== Homo sapiens GOT1 Aspartate aminotransferase, cytoplasmic [P17174] (entries 1 to 250 of 1252) ==

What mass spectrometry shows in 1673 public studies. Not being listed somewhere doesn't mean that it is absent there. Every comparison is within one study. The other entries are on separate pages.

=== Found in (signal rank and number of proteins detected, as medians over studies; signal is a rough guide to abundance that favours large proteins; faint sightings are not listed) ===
- right ventricle myocardium: rank 26 of 2600 (1 study)
- left ventricle: rank 37 of 5000 (5 studies, 31 to 100)
- left atrium: rank 47 of 5300 (1 study)
- heart left ventricle: rank 36 of 3100 (5 studies, 22 to 110)
- perirhinal cortex: rank 46 of 4900 (1 study)
- CA1 region of hippocampus: rank 48 of 5300 (1 study)
- entorhinal cortex: rank 52 of 4800 (1 study)
- soleus muscle: rank 62 of 4700 (2 studies, 46 to 78)
- dorsolateral prefrontal cortex: rank 50 of 2800 (1 study)
- type 1 skeletal muscle fibers: rank 44 of 1900 (1 study)
- left ventricle myocardium: rank 58 of 2700 (3 studies, 27 to 220)
- type 2 skeletal muscle fibers: rank 50 of 1900 (1 study)
- premotor cortex: rank 72 of 3700 (1 study)
- myocardium: rank 64 of 2800 (1 study)
- stem cell-derived cardiomyocyte aggregates: rank 79 of 4000 (1 study)
- substantia nigra: rank 76 of 3200 (4 studies, 61 to 79)
- cerebral cortex: rank 96 of 4600 (6 studies, 59 to 340)
- right atrium: rank 100 of 5200 (2 studies, 46 to 160)
- hippocampus: rank 93 of 4100 (4 studies, 49 to 150)
- prefrontal cortex: rank 59 of 1600 (3 studies, 22 to 190)
- brain: rank 93 of 3800 (7 studies, 39 to 360)
- HepAD38 cells: rank 100 of 4400 (1 study)
- temporal cortex: rank 110 of 4800 (2 studies, 84 to 130)
- interventricular septum: rank 120 of 5400 (1 study)
- amygdala: rank 66 of 1700 (1 study)
- skeletal muscle: rank 74 of 2100 (17 studies, middle half 65 to 88)
- frontal cortex: rank 96 of 3500 (6 studies, 56 to 130)
- brainstem: rank 100 of 4000 (1 study)
- primary hepatocytes: rank 120 of 4900 (3 studies, 55 to 130)
- occipital cortex: rank 100 of 3800 (1 study)
- liver: rank 130 of 4700 (21 studies, middle half 79 to 180)
- bile: rank 86 of 2000 (2 studies, 71 to 100)
- VL-17A cells: rank 150 of 6100 (1 study)
- cerebellum: rank 120 of 3700 (5 studies, 64 to 160)
- medulla oblongata: rank 110 of 2900 (1 study)
- olfactory bulb: rank 120 of 3000 (2 studies, 75 to 160)
- parietal cortex: rank 130 of 3700 (1 study)
- left atrial appendage: rank 100 of 2200 (1 study)
- hepatocytes: rank 130 of 3500 (7 studies, 78 to 240)
- SW1463 cells: rank 200 of 8600 (1 study)
- motor cortex: rank 120 of 3000 (1 study)
- kidney tubules: rank 160 of 5000 (1 study)
- dentate gyrus: rank 160 of 4900 (1 study)
- COR-L24 cells: rank 210 of 8500 (1 study)
- intervertebral disc: rank 87 of 1400 (1 study)
- right atrial appendage: rank 150 of 3900 (1 study)
- patient-derived tumoroids: rank 190 of 6600 (1 study)
- cardiac organoids: rank 170 of 5200 (2 studies, 130 to 220)
- skeletal muscle fibers: rank 110 of 2200 (7 studies, 46 to 520)
- heart: rank 120 of 2400 (6 studies, 38 to 150)
- muscle-tendon tissue: rank 140 of 3000 (1 study)
- C3A cells: rank 150 of 3400 (1 study)
- Purkinje cells: rank 150 of 3400 (1 study)
- 2-cell embryo: rank 200 of 6100 (1 study)
- temporal lobe: rank 170 of 3800 (1 study)
- prostate tumor orthograft (Homo sapiens with Mus musculus): rank 150 of 3000 (1 study)
- germinal vesicle oocytes: rank 220 of 6000 (1 study)
- spinal cord: rank 82 of 820 (1 study)
- white matter: rank 130 of 2000 (6 studies, 96 to 420)
- Huh-7 Lunet cells: rank 150 of 2700 (1 study)
- cervical squamous cell carcinoma cells: rank 240 of 6300 (1 study)
- Ishikawa cells: rank 220 of 5400 (2 studies, 170 to 260)
- brain parenchyma: rank 73 of 570 (1 study)
- TT cells: rank 280 of 8100 (1 study)
- middle temporal gyrus: rank 180 of 3200 (1 study)
- OV81.2 cells: rank 270 of 7200 (1 study)
- sensorimotor cortex: rank 190 of 3200 (1 study)
- HepaRG cells: rank 160 of 2200 (3 studies, 120 to 170)
- PSN1 cells: rank 310 of 8900 (1 study)
- kidney: rank 180 of 2700 (10 studies, middle half 150 to 260)
- OE19 cells: rank 200 of 3200 (1 study)
- hepatocyte spheroids: rank 200 of 3200 (3 studies, 170 to 280)
- KM12SM cells: rank 290 of 6700 (1 study)
- LNCaP AI cells: rank 290 of 6700 (1 study)
- KM12C cells: rank 290 of 6800 (1 study)
- T47D cells: rank 240 of 4300 (8 studies, middle half 190 to 290)
- brain capillary: rank 73 of 390 (1 study)
- uterine fluid: rank 180 of 2400 (1 study)
- pancreatic cancer cell lines: rank 220 of 3500 (1 study)
- HEK293T cells (Homo sapiens with Severe acute respiratory syndrome coronavirus 2): rank 270 of 5200 (1 study)
- retina: rank 240 of 4100 (2 studies, 170 to 310)
- A2780 cells: rank 290 of 6100 (4 studies, 150 to 490)
- choroid plexus organoids: rank 300 of 6300 (1 study)
- BT12 cells: rank 190 of 2400 (1 study)
- colon goblet cells: rank 320 of 6800 (1 study)
- LS180 cells: rank 410 of 11000 (1 study)
- Panc 10.05 cells: rank 290 of 5500 (1 study)
- iPSC-derived dopaminergic neurons: rank 370 of 8800 (1 study)
- QH cells: rank 240 of 3500 (1 study)
- NCI-H292 cells: rank 180 of 2000 (1 study)
- H4 cells: rank 290 of 5100 (1 study)
- neural retina: rank 120 of 810 (1 study)
- SiHa cells (Homo sapiens with Human papillomavirus type 16): rank 260 of 3900 (1 study)
- CaOV3 cells: rank 300 of 5000 (1 study)
- oocytes: rank 190 of 1900 (1 study)
- OVSAHO cells: rank 310 of 5000 (1 study)
- MNT-1 cells: rank 330 of 5800 (2 studies, 230 to 430)
- subplate: rank 130 of 830 (1 study)
- sweat: rank 130 of 920 (2 studies, 130 to 140)
- cerebellar cortex: rank 150 of 1100 (2 studies, 93 to 210)
- 22Rv1 cells: rank 320 of 5100 (9 studies, middle half 260 to 410)
- HepG2 cells: rank 350 of 6000 (20 studies, middle half 200 to 560)
- 1321N1 cells: rank 470 of 11000 (1 study)
- LM2 cells: rank 390 of 7400 (1 study)
- LNCaP cells: rank 320 of 5000 (8 studies, middle half 280 to 350)
- AMO-1 cells: rank 290 of 3900 (2 studies, 240 to 340)
- 143B cells: rank 310 of 4500 (1 study)
- LS1034 cells: rank 410 of 7900 (1 study)
- glioma stem cells: rank 390 of 7000 (3 studies, 330 to 810)
- jejunal mucosa: rank 370 of 6400 (1 study)
- hippocampal graft (Homo sapiens with Mus musculus): rank 410 of 7600 (1 study)
- SCaBER cells: rank 350 of 5400 (1 study)
- NCI-H929 cells: rank 440 of 8500 (1 study)
- tubulointerstitium: rank 170 of 1300 (1 study)
- Huh7 cells (Homo sapiens with SARS coronavirus): rank 390 of 6500 (1 study)
- jejunal enteroids: rank 400 of 6700 (1 study)
- HCT116 cells: rank 360 of 5100 (34 studies, middle half 300 to 500)
- NUGC cells: rank 240 of 2200 (1 study)
- blastocyst: rank 380 of 5800 (1 study)
- cerebellar white matter: rank 150 of 890 (1 study)
- striatum: rank 150 of 840 (1 study)
- A549-hACE2 cells: rank 420 of 6700 (1 study)
- intervertebral disc (Homo sapiens with Mycobacterium tuberculosis): rank 190 of 1400 (1 study)
- enteroids: rank 410 of 6300 (1 study)
- dental pulp stem cells: rank 340 of 4400 (1 study)
- HCC1937 cells: rank 330 of 4100 (1 study)
- LX-2 cells: rank 450 of 7300 (2 studies, 340 to 550)
- intestinal organoid monolayers (Homo sapiens with microbial community): rank 420 of 6300 (1 study)
- HCA2 fibroblasts: rank 230 of 2000 (1 study)
- H4 neuroglioma cells: rank 310 of 3500 (1 study)
- kidney tubulointerstitium: rank 440 of 6800 (1 study)
- cerebral arteries: rank 110 of 430 (1 study)
- Caco-2 cells: rank 360 of 4500 (7 studies, 140 to 980)
- small airway: rank 270 of 2600 (1 study)
- PNT1A cells: rank 390 of 5300 (1 study)
- MDA-MB-415 cells: rank 340 of 4000 (1 study)
- lymphoblastoid cells: rank 320 of 3600 (2 studies, 300 to 340)
- skin organoid epidermis: rank 450 of 7100 (1 study)
- U2OS cells: rank 380 of 5000 (19 studies, middle half 270 to 560)
- meninges: rank 290 of 2800 (2 studies, 130 to 440)
- HMy2.C1R cells: rank 480 of 7700 (1 study)
- hTERT RPE-1 cells: rank 460 of 7100 (3 studies, 440 to 470)
- giant cell tumor of bone cells: rank 460 of 7000 (1 study)
- glioblastoma stem cells: rank 320 of 3400 (1 study)
- intestinal epithelial cell monolayers: rank 410 of 5500 (1 study)
- KCNR cells: rank 510 of 8700 (1 study)
- iPSC-derived neurons: rank 450 of 6800 (6 studies, 340 to 1400)
- liver spheroids: rank 340 of 3700 (2 studies, 300 to 370)
- pancreatic islets: rank 380 of 4700 (3 studies, 370 to 480)
- ovarian clear cell carcinoma cells: rank 440 of 6100 (1 study)
- metastatic pancreatic ductal adenocarcinoma tumor: rank 470 of 7000 (1 study)
- red blood cells: rank 120 of 490 (7 studies, 61 to 160)
- LS174T cells: rank 390 of 4700 (2 studies, 270 to 510)
- liver microtissues: rank 210 of 1300 (1 study)
- SNU-C5 cells (Homo sapiens with Escherichia coli): rank 550 of 9100 (1 study)
- KMS-34 cells: rank 390 of 4700 (1 study)
- A1847 cells: rank 380 of 4400 (1 study)
- jejunal enterocytes: rank 450 of 6200 (1 study)
- colon cancer cells: rank 460 of 6100 (1 study)
- A549-hACE2 cells (Homo sapiens with Severe acute respiratory syndrome coronavirus 2): rank 480 of 6700 (1 study)
- paraganglioma: rank 340 of 3500 (1 study)
- iPSC-derived myoblasts: rank 440 of 5700 (1 study)
- VCaP cells: rank 470 of 6300 (2 studies, 430 to 500)
- colon mucosa: rank 370 of 3700 (4 studies, 300 to 440)
- colorectal cancer organoids: rank 410 of 4600 (4 studies, 160 to 740)
- reticulocytes: rank 210 of 1200 (1 study)
- iPSC-derived cortical neurons: rank 450 of 5500 (2 studies, 140 to 760)
- induced neurons: rank 460 of 5900 (5 studies, 350 to 1400)
- MDA-MB-468 cells: rank 460 of 5600 (5 studies, 360 to 1000)
- iPSC-derived midbrain dopaminergic neurons: rank 510 of 6800 (2 studies, 350 to 670)
- GAMG cells: rank 510 of 7000 (2 studies, 460 to 560)
- medulloblastoma tumor: rank 560 of 8300 (1 study)
- MM.1S cells: rank 460 of 5600 (8 studies, middle half 390 to 850)
- BeWo b30 cells: rank 390 of 4000 (1 study)
- A431/CCKBR cells: rank 370 of 3500 (1 study)
- dermal microvascular endothelial cells: rank 510 of 6700 (2 studies, 200 to 820)
- small intestine epithelium: rank 180 of 890 (1 study)
- SNU-C5 cells: rank 560 of 8000 (1 study)
- Huh7 cells (Homo sapiens with MERS coronavirus): rank 520 of 6900 (1 study)
- NCI-H1975 cells: rank 470 of 5500 (2 studies, 220 to 720)
- Caki-2 cells: rank 290 of 2100 (2 studies, 280 to 310)
- OKF6/TERT1 cells: rank 410 of 4100 (1 study)
- 92-1 cells: rank 350 of 2900 (1 study)
- JeKo-1 cells: rank 480 of 5500 (1 study)
- kidney perfusate: rank 110 of 310 (1 study)
- UPMD2 cells: rank 360 of 3200 (1 study)
- HK-2 cells: rank 440 of 4600 (2 studies, 81 to 790)
- midbrain organoids: rank 430 of 4400 (2 studies, 170 to 680)
- MAST109 cells: rank 610 of 8700 (1 study)
- H292 cells: rank 270 of 1700 (1 study)
- H1299 cells: rank 560 of 7300 (3 studies, 280 to 950)
- T2 cells: rank 450 of 4700 (1 study)
- fibroblasts (Homo sapiens with human cytomegalovirus): rank 530 of 6600 (1 study)
- MFM223 and MDA-MB-231 cells: rank 540 of 6900 (1 study)
- thrombus: rank 280 of 1800 (2 studies, 200 to 350)
- medulloblastoma: rank 580 of 7700 (2 studies, 540 to 620)
- A431 cells: rank 520 of 6200 (4 studies, 340 to 1400)
- pancreatic β-like cell spheroids: rank 320 of 2400 (1 study)
- testis: rank 500 of 5700 (1 study)
- lymphoma cell lines: rank 640 of 9100 (1 study)
- skull bone marrow: rank 440 of 4300 (1 study)
- Mast97 cells: rank 620 of 8700 (1 study)
- RPE1 cells: rank 370 of 3000 (5 studies, 340 to 750)
- colon: rank 440 of 4300 (9 studies, middle half 400 to 610)
- SW1990 cells: rank 560 of 7000 (1 study)
- KM12L4a cells: rank 510 of 5600 (1 study)
- iPSC-derived cardiomyocytes: rank 460 of 4600 (8 studies, middle half 160 to 650)
- CHME3 cells: rank 420 of 3800 (1 study)
- cancer cell lines: rank 570 of 6900 (2 studies, 500 to 640)
- Panc-1 cells: rank 510 of 5600 (8 studies, middle half 430 to 550)
- trophectoderm-like cells: rank 640 of 8600 (1 study)
- sperm: rank 350 of 2600 (9 studies, middle half 160 to 590)
- prostate cancer organoids: rank 580 of 7100 (1 study)
- H460 cells: rank 470 of 4800 (2 studies, 280 to 670)
- imBMEP-A cells: rank 410 of 3500 (1 study)
- DAOY cells: rank 530 of 5900 (2 studies, 420 to 640)
- seminal plasma: rank 190 of 780 (1 study)
- bone marrow plasma cells: rank 480 of 4900 (2 studies, 170 to 800)
- HPAC cells: rank 340 of 2400 (3 studies, 330 to 440)
- Huh7 cells: rank 570 of 6900 (13 studies, middle half 370 to 830)
- K562 cells: rank 530 of 5900 (23 studies, middle half 470 to 660)
- cortical organoids: rank 480 of 4800 (5 studies, 110 to 730)
- OPM-2 cells: rank 630 of 8100 (1 study)
- PL45 cells: rank 350 of 2500 (1 study)
- ACHN cells: rank 410 of 3400 (1 study)
- pancreatic cancer cells: rank 560 of 6300 (3 studies, 320 to 1200)
- H226 cells: rank 390 of 3100 (1 study)
- cardiac microtissue: rank 400 of 3300 (1 study)
- QBI-293 cells: rank 590 of 7000 (1 study)
- semen: rank 250 of 1300 (2 studies, 230 to 280)
- cerebrospinal fluid: rank 200 of 780 (25 studies, middle half 170 to 260)
- UM-UC-3 cells: rank 460 of 4100 (2 studies, 360 to 560)
- GP2d cells: rank 560 of 6200 (1 study)
- RC-K8 cells: rank 630 of 7800 (1 study)
- pheochromocytoma cells: rank 430 of 3600 (1 study)
- HBEC3-KT cells: rank 490 of 4600 (1 study)
- colon submucosa/wall: rank 390 of 3000 (1 study)
- SNU-475 cells: rank 230 of 1000 (1 study)
- cerebral organoids: rank 530 of 5400 (9 studies, middle half 510 to 790)
- trophoblast stem cells: rank 520 of 5200 (2 studies, 340 to 700)
- LM3 cells: rank 520 of 5300 (1 study)
- Patu-T cells: rank 380 of 2800 (1 study)
- BJ-5ta cells: rank 590 of 6400 (1 study)
- high-grade glioma: rank 430 of 3500 (2 studies, 410 to 460)
- hepatic progenitor cells: rank 430 of 3400 (1 study)
- DKFZ-BT40 cells: rank 560 of 5600 (1 study)
- HCT-15 cells: rank 570 of 5900 (2 studies, 540 to 590)
- rectal cancer: rank 470 of 4000 (1 study)
- cultured cancer cells: rank 680 of 8300 (1 study)
- ACH-3P cells: rank 380 of 2600 (1 study)